**AOX1A – Ubiquinol oxidase 1a, mitochondrial in Arabidopsis thaliana**

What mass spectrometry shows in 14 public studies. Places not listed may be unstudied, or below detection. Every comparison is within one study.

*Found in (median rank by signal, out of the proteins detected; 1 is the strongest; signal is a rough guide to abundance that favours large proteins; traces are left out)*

cell suspension culture	no. 260 of 4800 (1 study)
shoot	no. 2100 of 6100 (2 studies, 1200 to 2900)
root	no. 2500 of 7100 (4 studies, 690 to 2700)
leaf epidermis (Arabidopsis thaliana with Fusarium graminearum)	no. 2000 of 3600 (1 study)
leaf	no. 2300 of 3700 (1 study)
seedling	no. 2800 of 5400 (3 studies, 1200 to 4400)
whole plant	no. 3300 of 6500 (3 studies, 2800 to 3400)
leaf epidermis	no. 2600 of 3700 (1 study)

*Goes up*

ciaf1-1 mutant vs wild type Col-0 [leaves of mature rosette of Arabidopsis thaliana]: 2.8× (n=2)
snap33-1 mutant vs wild type [12-day-old Arabidopsis thaliana seedlings]: 2× (n=3)
nitrogen starvation vs control with nitrogen [Arabidopsis thaliana Col-0 plants]: 1.8× (n=4)
nitrogen starvation vs control with nitrogen, in atg5 knockout [Arabidopsis thaliana plants]: 12× (n=4)
nitrogen starvation vs control with nitrogen, in atg7 knockout [Arabidopsis thaliana plants]: 17× (n=4)
nitrogen starvation vs control with nitrogen, in atg8 nine-gene mutant [Arabidopsis thaliana plants]: 9.5× (n=4)

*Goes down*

10 mM KNO3 vs 1 mM KNO3, in Col-0 wild type [roots of 11-day-old Arabidopsis thaliana seedlings]: 2.3× (n=4)
10 mM KNO3 vs 1 mM KNO3, in nlp7 mutant [roots of 11-day-old Arabidopsis thaliana seedlings]: 1.7× (n=4)
48 h phosphate resupply vs continued phosphate starvation [shoots of Arabidopsis thaliana seedlings]: 2.8× (n=4)